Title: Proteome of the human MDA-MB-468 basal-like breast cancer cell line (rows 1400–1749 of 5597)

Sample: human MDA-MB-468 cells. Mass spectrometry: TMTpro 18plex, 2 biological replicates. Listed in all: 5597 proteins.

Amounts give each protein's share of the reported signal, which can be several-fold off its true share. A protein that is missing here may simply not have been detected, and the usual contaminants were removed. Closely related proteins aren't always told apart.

1400. RAD21 [O60216] — 200 ppm
1401. ASAH1 [Q13510] — 200 ppm
1402. SNX3 [O60493] — 200 ppm
1403. SPAG9 [O60271] — 200 ppm
1404. SGPL1 [O95470] — 200 ppm
1405. VPS50 [Q96JG6] — 200 ppm
1406. CD44 [P16070] — 200 ppm
1407. SUPT6H [Q7KZ85] — 200 ppm
1408. AIF1L [Q9BQI0] — 200 ppm
1409. NKRF [O15226] — 200 ppm
1410. DLGAP5 [Q15398] — 200 ppm
1411. MLEC [Q14165] — 200 ppm
1412. ALDH3A2 [P51648] — 200 ppm
1413. UBE3A [Q05086] — 200 ppm
1414. DCUN1D1 [Q96GG9] — 200 ppm
1415. SMARCC2 [Q8TAQ2] — 200 ppm
1416. CSNK2A2 [P19784] — 200 ppm
1417. ACSL4 [O60488] — 200 ppm
1418. RPL27 [P61353] — 200 ppm
1419. MAP1S [Q66K74] — 200 ppm
1420. PRPF3 [O43395] — 200 ppm
1421. PICK1 [Q9NRD5] — 200 ppm
1422. PSMA3 [P25788] — 200 ppm
1423. GFM2 [Q969S9] — 200 ppm
1424. ACTR10 [Q9NZ32] — 200 ppm
1425. LRRC47 [Q8N1G4] — 200 ppm
1426. MAN2B1 [O00754] — 200 ppm
1427. UBE3C [Q15386] — 200 ppm
1428. STXBP3 [O00186] — 200 ppm
1429. ACAT1 [P24752] — 200 ppm
1430. MPRIP [Q6WCQ1] — 200 ppm
1431. HMBS [P08397] — 200 ppm
1432. ATP1B3 [P54709] — 200 ppm
1433. REEP5 [Q00765] — 200 ppm
1434. AKR1A1 [P14550] — 200 ppm
1435. INTS7 [Q9NVH2] — 200 ppm
1436. FBL [P22087] — 200 ppm
1437. KIF23 [Q02241] — 200 ppm
1438. PFKM [P08237] — 190 ppm
1439. PPA2 [Q9H2U2] — 190 ppm
1440. DDX39B [Q13838] — 190 ppm
1441. ACOT9 [Q9Y305] — 190 ppm
1442. EXOC3 [O60645] — 190 ppm
1443. EEF1A2 [Q05639] — 190 ppm
1444. PPIC [P45877] — 190 ppm
1445. FKBP8 [Q14318] — 190 ppm
1446. HSPA13 [P48723] — 190 ppm
1447. PGM3 [O95394] — 190 ppm
1448. UQCRC1 [P31930] — 190 ppm
1449. CACYBP [Q9HB71] — 190 ppm
1450. ACSF2 [Q96CM8] — 190 ppm
1451. PRPF4 [O43172] — 190 ppm
1452. HMGA1 [P17096] — 190 ppm
1453. RAC1 [P63000] — 190 ppm
1454. XPNPEP1 [Q9NQW7] — 190 ppm
1455. DDAH1 [O94760] — 190 ppm
1456. ITGA6 [P23229] — 190 ppm
1457. CPSF2 [Q9P2I0] — 190 ppm
1458. COG3 [Q96JB2] — 190 ppm
1459. GABARAPL2 [P60520] — 190 ppm
1460. RPL26 [P61254] — 190 ppm
1461. SMG5 [Q9UPR3] — 190 ppm
1462. MTCH2 [Q9Y6C9] — 190 ppm
1463. RTF1 [Q92541] — 190 ppm
1464. AGPS [O00116] — 190 ppm
1465. ALDH6A1 [Q02252] — 190 ppm
1466. FLAD1 [Q8NFF5] — 190 ppm
1467. RBM17 [Q96I25] — 190 ppm
1468. PHF8 [Q9UPP1] — 190 ppm
1469. CDK5 [Q00535] — 190 ppm
1470. PARVA [Q9NVD7] — 190 ppm
1471. GSTO1 [P78417] — 190 ppm
1472. PKP3 [Q9Y446] — 190 ppm
1473. SLFN5 [Q08AF3] — 190 ppm
1474. PSMD10 [O75832] — 190 ppm
1475. NOSIP [Q9Y314] — 190 ppm
1476. CCDC22 [O60826] — 190 ppm
1477. SCRN1 [Q12765] — 190 ppm
1478. BCAT2 [O15382] — 190 ppm
1479. MAP1B [P46821] — 190 ppm
1480. HEATR5B [Q9P2D3] — 190 ppm
1481. ESPL1 [Q14674] — 190 ppm
1482. TPD52 [P55327] — 190 ppm
1483. SF3A2 [Q15428] — 190 ppm
1484. CAPG [P40121] — 190 ppm
1485. PIN1 [Q13526] — 190 ppm
1486. BAZ1A [Q9NRL2] — 190 ppm
1487. FCHO2 [Q0JRZ9] — 190 ppm
1488. CANT1 [Q8WVQ1] — 190 ppm
1489. THUMPD3 [Q9BV44] — 190 ppm
1490. RCOR1 [Q9UKL0] — 190 ppm
1491. RPL35A [P18077] — 190 ppm
1492. YWHAH [Q04917] — 190 ppm
1493. NUP54 [Q7Z3B4] — 190 ppm
1494. S100A13 [Q99584] — 190 ppm
1495. HM13 [Q8TCT9] — 190 ppm
1496. PPP5C [P53041] — 190 ppm
1497. AK4 [P27144] — 190 ppm
1498. DAP3 [P51398] — 190 ppm
1499. SEC22B [O75396] — 190 ppm
1500. DARS2 [Q6PI48] — 190 ppm
1501. AKAP9 [Q99996] — 190 ppm
1502. TMEM33 [P57088] — 190 ppm
1503. FDXR [P22570] — 190 ppm
1504. PDCD10 [Q9BUL8] — 190 ppm
1505. ALCAM [Q13740] — 190 ppm
1506. UBR2 [Q8IWV8] — 180 ppm
1507. NUP88 [Q99567] — 180 ppm
1508. PIK3C2A [O00443] — 180 ppm
1509. PPP3R1 [P63098] — 180 ppm
1510. UTP4 [Q969X6] — 180 ppm
1511. HSPBP1 [Q9NZL4] — 180 ppm
1512. CNOT9 [Q92600] — 180 ppm
1513. FIP1L1 [Q6UN15] — 180 ppm
1514. CPNE3 [O75131] — 180 ppm
1515. RAB5C [P51148] — 180 ppm
1516. EIF4B [P23588] — 180 ppm
1517. TRMT6 [Q9UJA5] — 180 ppm
1518. PURB [Q96QR8] — 180 ppm
1519. ACTA1 [P68133] — 180 ppm
1520. DOCK7 [Q96N67] — 180 ppm
1521. ADSL [P30566] — 180 ppm
1522. SLC25A12 [O75746] — 180 ppm
1523. CASP8 [Q14790] — 180 ppm
1524. AASDHPPT [Q9NRN7] — 180 ppm
1525. DRAP1 [Q14919] — 180 ppm
1526. MRPL9 [Q9BYD2] — 180 ppm
1527. DTYMK [P23919] — 180 ppm
1528. NAE1 [Q13564] — 180 ppm
1529. KPNA2 [P52292] — 180 ppm
1530. RPL31 [P62899] — 180 ppm
1531. TFB2M [Q9H5Q4] — 180 ppm
1532. MTPN [P58546] — 180 ppm
1533. AUH [Q13825] — 180 ppm
1534. GOLPH3 [Q9H4A6] — 180 ppm
1535. RFC2 [P35250] — 180 ppm
1536. RBM27 [Q9P2N5] — 180 ppm
1537. TPD52L1 [Q16890] — 180 ppm
1538. TFIP11 [Q9UBB9] — 180 ppm
1539. BPNT2 [Q9NX62] — 180 ppm
1540. HARS1 [P12081] — 180 ppm
1541. RAB21 [Q9UL25] — 180 ppm
1542. COL12A1 [Q99715] — 180 ppm
1543. CELF1 [Q92879] — 180 ppm
1544. ACTR1A [P61163] — 180 ppm
1545. TECR [Q9NZ01] — 180 ppm
1546. UBE2N [P61088] — 180 ppm
1547. RBM39 [Q14498] — 180 ppm
1548. TFAP2A [P05549] — 180 ppm
1549. RHEB [Q15382] — 180 ppm
1550. MTMR6 [Q9Y217] — 180 ppm
1551. EIF3G [O75821] — 180 ppm
1552. CYB5R3 [P00387] — 180 ppm
1553. PSMA2 [P25787] — 180 ppm
1554. LEMD3 [Q9Y2U8] — 180 ppm
1555. RPL37 [P61927] — 180 ppm
1556. CTR9 [Q6PD62] — 180 ppm
1557. SUCLA2 [Q9P2R7] — 180 ppm
1558. GBE1 [Q04446] — 180 ppm
1559. GCA [P28676] — 180 ppm
1560. TMX2 [Q9Y320] — 180 ppm
1561. OSBPL9 [Q96SU4] — 180 ppm
1562. STOM [P27105] — 180 ppm
1563. TRIO [O75962] — 180 ppm
1564. TELO2 [Q9Y4R8] — 180 ppm
1565. WAPL [Q7Z5K2] — 180 ppm
1566. PRPF31 [Q8WWY3] — 180 ppm
1567. OSBPL8 [Q9BZF1] — 180 ppm
1568. MOSPD2 [Q8NHP6] — 180 ppm
1569. RBM6 [P78332] — 180 ppm
1570. NCDN [Q9UBB6] — 180 ppm
1571. TXNDC17 [Q9BRA2] — 180 ppm
1572. YKT6 [O15498] — 180 ppm
1573. AGO2 [Q9UKV8] — 180 ppm
1574. PSMG2 [Q969U7] — 180 ppm
1575. URB1 [O60287] — 180 ppm
1576. SNRPD3 [P62318] — 180 ppm
1577. PDCD4 [Q53EL6] — 180 ppm
1578. HELLS [Q9NRZ9] — 180 ppm
1579. KRR1 [Q13601] — 180 ppm
1580. WNK1 [Q9H4A3] — 180 ppm
1581. CD109 [Q6YHK3] — 180 ppm
1582. BANF1 [O75531] — 180 ppm
1583. QRSL1 [Q9H0R6] — 180 ppm
1584. CNP [P09543] — 180 ppm
1585. PPP1R13L [Q8WUF5] — 180 ppm
1586. SLC25A19 [Q9HC21] — 180 ppm
1587. PPP1R12A [O14974] — 180 ppm
1588. UQCRFS1 [P47985] — 180 ppm
1589. MGA [Q8IWI9] — 180 ppm
1590. HEBP2 [Q9Y5Z4] — 180 ppm
1591. MACROH2A2 [Q9P0M6] — 180 ppm
1592. TMPO [P42166] — 180 ppm
1593. PPFIA1 [Q13136] — 180 ppm
1594. PUS7 [Q96PZ0] — 180 ppm
1595. NAA35 [Q5VZE5] — 180 ppm
1596. KIFBP [Q96EK5] — 180 ppm
1597. UBR1 [Q8IWV7] — 180 ppm
1598. AKAP13 [Q12802] — 180 ppm
1599. NHSL3 [Q9P206] — 180 ppm
1600. CARM1 [Q86X55] — 180 ppm
1601. SBDS [Q9Y3A5] — 180 ppm
1602. YWHAB [P31946] — 170 ppm
1603. SMARCAD1 [Q9H4L7] — 170 ppm
1604. COG2 [Q14746] — 170 ppm
1605. AARSD1 [Q9BTE6] — 170 ppm
1606. DBN1 [Q16643] — 170 ppm
1607. CNBP [P62633] — 170 ppm
1608. GAA [P10253] — 170 ppm
1609. STARD10 [Q9Y365] — 170 ppm
1610. SNRPB [P14678] — 170 ppm
1611. EHD4 [Q9H223] — 170 ppm
1612. UBQLN4 [Q9NRR5] — 170 ppm
1613. ALDH1B1 [P30837] — 170 ppm
1614. RAD23B [P54727] — 170 ppm
1615. ESD [P10768] — 170 ppm
1616. MTMR12 [Q9C0I1] — 170 ppm
1617. RACGAP1 [Q9H0H5] — 170 ppm
1618. NOL10 [Q9BSC4] — 170 ppm
1619. ALDH1L2 [Q3SY69] — 170 ppm
1620. TMEM161A [Q9NX61] — 170 ppm
1621. PARP4 [Q9UKK3] — 170 ppm
1622. FAM98A [Q8NCA5] — 170 ppm
1623. PHAX [Q9H814] — 170 ppm
1624. CCZ1B [P86790] — 170 ppm
1625. RBM10 [P98175] — 170 ppm
1626. LRPAP1 [P30533] — 170 ppm
1627. GALNT2 [Q10471] — 170 ppm
1628. TAPBP [O15533] — 170 ppm
1629. PDE12 [Q6L8Q7] — 170 ppm
1630. GFUS [Q13630] — 170 ppm
1631. NUCB1 [Q02818] — 170 ppm
1632. IDH3A [P50213] — 170 ppm
1633. TUBB6 [Q9BUF5] — 170 ppm
1634. RBM15 [Q96T37] — 170 ppm
1635. TSEN34 [Q9BSV6] — 170 ppm
1636. CSNK2A1 [P68400] — 170 ppm
1637. HMGN2 [P05204] — 170 ppm
1638. TTLL12 [Q14166] — 170 ppm
1639. ERMP1 [Q7Z2K6] — 170 ppm
1640. PSMD9 [O00233] — 170 ppm
1641. STXBP2 [Q15833] — 170 ppm
1642. UBA5 [Q9GZZ9] — 170 ppm
1643. FARP1 [Q9Y4F1] — 170 ppm
1644. CFDP1 [Q9UEE9] — 170 ppm
1645. PLCB3 [Q01970] — 170 ppm
1646. VPS51 [Q9UID3] — 170 ppm
1647. RFC1 [P35251] — 170 ppm
1648. UBE2S [Q16763] — 170 ppm
1649. COTL1 [Q14019] — 170 ppm
1650. TOE1 [Q96GM8] — 170 ppm
1651. TPM1 [P09493] — 170 ppm
1652. HINT1 [P49773] — 170 ppm
1653. MON1B [Q7L1V2] — 170 ppm
1654. COX4I1 [P13073] — 170 ppm
1655. PURA [Q00577] — 170 ppm
1656. TNPO3 [Q9Y5L0] — 170 ppm
1657. SRSF3 [P84103] — 170 ppm
1658. GTF3C2 [Q8WUA4] — 170 ppm
1659. SRP9 [P49458] — 170 ppm
1660. GLS [O94925] — 170 ppm
1661. POLR3E [Q9NVU0] — 170 ppm
1662. COG7 [P83436] — 170 ppm
1663. GLRX3 [O76003] — 170 ppm
1664. TRAPPC9 [Q96Q05] — 170 ppm
1665. PLOD1 [Q02809] — 170 ppm
1666. RAB18 [Q9NP72] — 170 ppm
1667. FECH [P22830] — 170 ppm
1668. MRPS22 [P82650] — 170 ppm
1669. GTPBP10 [A4D1E9] — 170 ppm
1670. NPLOC4 [Q8TAT6] — 170 ppm
1671. ORC3 [Q9UBD5] — 170 ppm
1672. SEC23IP [Q9Y6Y8] — 170 ppm
1673. GOPC [Q9HD26] — 170 ppm
1674. PRKAR2A [P13861] — 170 ppm
1675. ECHDC1 [Q9NTX5] — 170 ppm
1676. MTA1 [Q13330] — 170 ppm
1677. COG4 [Q9H9E3] — 170 ppm
1678. AATF [Q9NY61] — 170 ppm
1679. NDUFS2 [O75306] — 170 ppm
1680. SUCLG1 [P53597] — 170 ppm
1681. MAPRE1 [Q15691] — 170 ppm
1682. ARHGAP18 [Q8N392] — 170 ppm
1683. NOL6 [Q9H6R4] — 170 ppm
1684. RBM19 [Q9Y4C8] — 170 ppm
1685. CDK5RAP3 [Q96JB5] — 170 ppm
1686. GLG1 [Q92896] — 170 ppm
1687. ITGA3 [P26006] — 170 ppm
1688. GATAD2A [Q86YP4] — 170 ppm
1689. GET4 [Q7L5D6] — 170 ppm
1690. UBA3 [Q8TBC4] — 170 ppm
1691. CGN [Q9P2M7] — 170 ppm
1692. VAMP7 [P51809] — 170 ppm
1693. UNC13B [O14795] — 170 ppm
1694. AKAP8 [O43823] — 170 ppm
1695. USP8 [P40818] — 170 ppm
1696. TNPO2 [O14787] — 170 ppm
1697. SHMT1 [P34896] — 170 ppm
1698. H2AX [P16104] — 170 ppm
1699. MMTAG2 [Q9BU76] — 170 ppm
1700. DHPS [P49366] — 170 ppm
1701. TRIM47 [Q96LD4] — 170 ppm
1702. INTS13 [Q9NVM9] — 170 ppm
1703. ADPRS [Q9NX46] — 170 ppm
1704. BOP1 [Q14137] — 170 ppm
1705. SMC5 [Q8IY18] — 170 ppm
1706. CDC16 [Q13042] — 170 ppm
1707. MRPL19 [P49406] — 170 ppm
1708. ATP2B1 [P20020] — 170 ppm
1709. MTPAP [Q9NVV4] — 160 ppm
1710. MSTO1 [Q9BUK6] — 160 ppm
1711. TAP1 [Q03518] — 160 ppm
1712. YLPM1 [P49750] — 160 ppm
1713. EIF4A2 [Q14240] — 160 ppm
1714. ERGIC1 [Q969X5] — 160 ppm
1715. MFSD10 [Q14728] — 160 ppm
1716. CKB [P12277] — 160 ppm
1717. OSTF1 [Q92882] — 160 ppm
1718. TIMMDC1 [Q9NPL8] — 160 ppm
1719. HPRT1 [P00492] — 160 ppm
1720. S100A6 [P06703] — 160 ppm
1721. SSH3 [Q8TE77] — 160 ppm
1722. RSF1 [Q96T23] — 160 ppm
1723. GUSB [P08236] — 160 ppm
1724. TMEM214 [Q6NUQ4] — 160 ppm
1725. GTF2H4 [Q92759] — 160 ppm
1726. NAA25 [Q14CX7] — 160 ppm
1727. ATP6AP2 [O75787] — 160 ppm
1728. IFI35 [P80217] — 160 ppm
1729. GID8 [Q9NWU2] — 160 ppm
1730. RPL35 [P42766] — 160 ppm
1731. PTGR2 [Q8N8N7] — 160 ppm
1732. OXSR1 [O95747] — 160 ppm
1733. UGDH [O60701] — 160 ppm
1734. FAH [P16930] — 160 ppm
1735. PHF6 [Q8IWS0] — 160 ppm
1736. VPS4B [O75351] — 160 ppm
1737. NCAPG2 [Q86XI2] — 160 ppm
1738. UACA [Q9BZF9] — 160 ppm
1739. RETSAT [Q6NUM9] — 160 ppm
1740. TTF2 [Q9UNY4] — 160 ppm
1741. TM9SF2 [Q99805] — 160 ppm
1742. UFSP2 [Q9NUQ7] — 160 ppm
1743. VAC14 [Q08AM6] — 160 ppm
1744. ARPC4 [P59998] — 160 ppm
1745. SARS2 [Q9NP81] — 160 ppm
1746. SRSF11 [Q05519] — 160 ppm
1747. PDCL3 [Q9H2J4] — 160 ppm
1748. SYAP1 [Q96A49] — 160 ppm
1749. EEFSEC [P57772] — 160 ppm